# Skeletal muscle of dystrophin-deficient pigs older than six months versus wild type

Skeletal muscle from rare male dystrophin exon 52 deletion pigs that survived beyond six months was compared with that of wild-type pigs of similar age. Few such pigs survive this long, and the muscle of long survivors shows advanced dystrophic lesions with inflammatory infiltrates.

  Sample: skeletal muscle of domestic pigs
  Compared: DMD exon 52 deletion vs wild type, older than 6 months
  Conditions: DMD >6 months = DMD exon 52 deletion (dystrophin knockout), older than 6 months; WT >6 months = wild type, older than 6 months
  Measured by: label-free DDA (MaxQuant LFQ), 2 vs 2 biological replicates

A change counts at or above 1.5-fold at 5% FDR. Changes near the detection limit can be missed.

Of 420 proteins tested, 36 were higher and 9 lower in “DMD >6 months” than in “WT >6 months”.

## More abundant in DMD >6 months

| id | protein | fold | q |
| --- | --- | --- | --- |
| XP_020945467.1 | protein S100-A1 isoform X2 | 17× | 0.03 |
| ANXA1 | Annexin A1 | 14× | 0.02 |
| NP_001182041.1 | protein disulfide-isomerase A3 precursor | 11× | 0.02 |
| NP_001163988.1 | actin, alpha cardiac muscle 1 | 8.3× | 0.05 |
| VIM | Vimentin | 6.3× | 0.05 |
| XP_005670994.1 | catechol O-methyltransferase isoform X1 | 5.6× | 0.05 |
| XP_020926226.1 | microtubule-associated protein 4 isoform X1 | 5.6× | 0.02 |
| XP_013849669.2 | neuroblast differentiation-associated protein AHNAK | 5.4× | 0.03 |
| NP_001230317.1 | heat shock protein beta-7 | 4.7× | 0.05 |
| ANXA2 | Annexin A2 | 4.7× | 0.05 |
| NP_001230268.1 | lumican precursor | 4.5× | 0.03 |
| XP_005661752.1 | stress-70 protein, mitochondrial | 4.5× | 0.05 |
| XP_013833856.2 | serpin A3-5 | 4.4× | 0.05 |
| HPX | Hemopexin | 4.4× | 0.03 |
| XP_003357976.1 | actin, cytoplasmic 2 | 4.3× | 0.05 |
| CAPN1 | Calpain-1 catalytic subunit | 3.7× | 0.05 |
| XP_020921798.1 | rho GDP-dissociation inhibitor 1 isoform X2 | 3.6× | 0.05 |
| NP_001231582.1 | serotransferrin precursor | 3.5× | 0.05 |
| XP_013851496.2 | dysferlin | 3.3× | 0.05 |
| CALR | Calreticulin | 3.3× | 0.03 |
| XP_020919685.1 | heterogeneous nuclear ribonucleoprotein K isoform X3 | 3.2× | 0.05 |
| XP_020952403.1 | peroxiredoxin-1 | 3.2× | 0.03 |
| TUBB | Tubulin beta chain | 3× | 0.03 |
| XP_020944105.1 | prelamin-A/C isoform X1 | 2.9× | 0.03 |
| XP_020938530.1 | EH domain-containing protein 1 | 2.9× | 0.05 |
| XP_020941477.1 | mimecan isoform X1 | 2.9× | 0.05 |
| TTR | Transthyretin | 2.6× | 0.03 |
| XP_020952581.1 | nuclease-sensitive element-binding protein 1 | 2.5× | 0.05 |
| NP_001163991.1 | T-complex protein 1 subunit beta | 2.4× | 0.05 |
| RACK1 | Small ribosomal subunit protein RACK1 | 2.4× | 0.05 |
| XP_020932909.1 | ADP-ribosylation factor 1 isoform X3 | 2.4× | 0.05 |
| NP_001001867.1 | galectin-1 | 2.2× | 0.05 |
| NP_001302639.1 | tubulin alpha-1A chain | 2.1× | 0.05 |
| XP_020956671.1 | WD repeat-containing protein 1 | 1.8× | 0.05 |
| XP_003122400.2 | tubulin beta-4B chain | 1.8× | 0.05 |
| XP_001927830.4 | 78 kDa glucose-regulated protein isoform X2 | 1.7× | 0.05 |

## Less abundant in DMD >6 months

| gene or accession | description | fold | q |
| --- | --- | --- | --- |
| XP_005653783.1 | myosin-binding protein H isoform X1 | 4.9× | 0.04 |
| XP_020934835.1 | bisphosphoglycerate mutase | 3.3× | 0.05 |
| XP_020949232.1 | phosphoglucomutase-1 isoform X2 | 2.7× | 0.05 |
| XP_020937947.1 | creatine kinase S-type, mitochondrial isoform X1 | 2.7× | 0.05 |
| XP_020931181.1 | calcium-binding mitochondrial carrier protein Aralar1 isoform X4 | 2.5× | 0.05 |
| ENO3 | Beta-enolase | 2.3× | 0.05 |
| ATP2A3 | Sarcoplasmic/endoplasmic reticulum calcium ATPase 3 | 2.2× | 0.05 |
| XP_003133393.1 | ADP/ATP translocase 1 | 2.1× | 0.05 |
| XP_003122636.2 | glycogen phosphorylase, muscle form | 2× | 0.05 |

Increased proteins include annexins A1 and A2, vimentin, AHNAK, cardiac alpha-actin, dysferlin and the matrix proteoglycans lumican and mimecan, in keeping with membrane repair, regeneration and fibrosis. Myosin-binding protein H and several glycolytic and mitochondrial energy enzymes decrease. Only two animals per genotype were analysed, so individual differences weigh heavily on this comparison.